Mus musculus Zcrb1, Zinc finger CCHC-type and RNA-binding motif-containing protein 1

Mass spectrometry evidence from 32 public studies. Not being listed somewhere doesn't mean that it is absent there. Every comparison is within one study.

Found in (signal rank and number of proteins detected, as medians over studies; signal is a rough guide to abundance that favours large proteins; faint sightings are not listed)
bone marrow inflammatory monocytes | rank 3400 of 6700 (1 study)
J774A.1 cells | rank 3300 of 5900 (1 study)
Pfa1 cells | rank 2800 of 4100 (1 study)
activated splenocytes | rank 3100 of 5000 (1 study)
Hepa 1-6 cells | rank 3600 of 6100 (2 studies, 1900 to 5300)
BMA3.1A7 cells | rank 3500 of 5500 (1 study)
CD8+ T cells | rank 4100 of 7500 (2 studies, 3300 to 4900)
lung adenocarcinoma cells | rank 3600 of 5500 (1 study)
CD4+ T cells | rank 4200 of 7200 (4 studies, 3600 to 4600)
head | rank 3800 of 5800 (1 study)
RAW264.7 cells | rank 4300 of 6200 (1 study)
immortalized bone marrow-derived macrophages | rank 4300 of 6300 (1 study)
T cells | rank 4500 of 6800 (2 studies, 4200 to 4800)
BV-2 cells | rank 4700 of 7100 (2 studies, 4000 to 5400)
spleen | rank 5200 of 8300 (1 study)
microglia | rank 5000 of 7400 (3 studies, 2600 to 5900)
embryonic fibroblasts | rank 5700 of 8800 (1 study)
spinal cord macrophages | rank 5600 of 8400 (1 study)
IMG microglial cells | rank 5600 of 8300 (1 study)

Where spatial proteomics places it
nucleus | liver

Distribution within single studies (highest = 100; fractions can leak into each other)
microglia 100, BV-2 cells 12, cultured microglia 8
fractions of neural stem cells: nucleus 100, cytosol 48, whole 48

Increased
LPS (6 h) vs untreated [immortalized mouse macrophages (wild type)]: 2.1-fold (n=3)
zygotene vs leptotene spermatocytes [sorted male germ cells from mouse testis]: 2.2-fold (n=3)

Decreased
activated vs naive [primary B cells from mouse lymph nodes]: 2.5-fold (n=3)
anti-IgM (40 h) vs naive [B cells purified from lymph nodes of adult C57BL/6 mice]: 1.7-fold (n=3)
anti-IgM + anti-CD40 (40 h) vs naive [B cells purified from lymph nodes of adult C57BL/6 mice]: 1.7-fold (n=3)
anti-IgM + anti-CD40 + IL-4 (40 h) vs naive [B cells purified from lymph nodes of adult C57BL/6 mice]: 1.7-fold (n=3)
anti-IgM + IL-4 (40 h) vs naive [B cells purified from lymph nodes of adult C57BL/6 mice]: 1.8-fold (n=3)
adenine-induced chronic kidney disease vs control diet, both vehicle-treated [tibial bone marrow of adult male C57BL/6JCrl mice]: 1.6-fold (n=5)
CD3/CD28 stimulation for 48 h vs not stimulated, Foxk1 knockout [CD8+ T cells from wild-type mice]: 1.6-fold (n=4)
Elp3 knockout vs control, both with 50 nM rapamycin [mouse EPP2 pancreatic cancer cells with doxycycline-induced Cas9]: 1.7-fold (n=5)
early pachytene vs zygotene spermatocytes [sorted male germ cells from mouse testis]: 2.3-fold (n=3)

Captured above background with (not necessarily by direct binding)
NET RNA probe pull-down vs FLUC RNA probe pull-down [lysates of differentiated mouse CAD cells]: 2.9-fold (n=4)
EU-labelled vs no-EU control, 6 h of NANOG degradation [EU-RNA click-chemistry pull-downs from mouse embryonic stem cells]: quantified only in EU 6 h (n=3)

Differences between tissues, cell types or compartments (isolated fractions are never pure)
nucleus vs whole cell input [mouse neural stem cells]: 2-fold higher (n=4)
nucleus vs cytosol [mouse neural stem cells]: 2-fold higher (n=4)